# Cyp6u1 (Probable cytochrome P450 6u1), Drosophila melanogaster

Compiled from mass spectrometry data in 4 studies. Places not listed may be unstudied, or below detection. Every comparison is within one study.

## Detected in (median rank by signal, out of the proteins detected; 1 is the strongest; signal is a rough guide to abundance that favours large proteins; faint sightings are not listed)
- S2R+ cells  rank 1700 of 4200 (1 study)
- head  rank 3000 of 5800 (2 studies, 2900 to 3000)

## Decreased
- P. entomophila infection (16 h) vs uninfected — dissected guts of adult female Drosophila melanogaster — 1.7x (n=5)